DG 26:2

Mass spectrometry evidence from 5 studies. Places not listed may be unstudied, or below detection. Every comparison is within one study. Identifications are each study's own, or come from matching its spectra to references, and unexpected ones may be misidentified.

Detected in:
  blood plasma (Homo sapiens)	1 study
  blood serum (Homo sapiens)	1 study
  kidney (Mus musculus)	1 study
  blood plasma (Rattus norvegicus)	1 study
  distal colon (Rattus norvegicus)	1 study
  colon (Rattus norvegicus)	1 study
  intestinal neoplasm (Rattus norvegicus)	1 study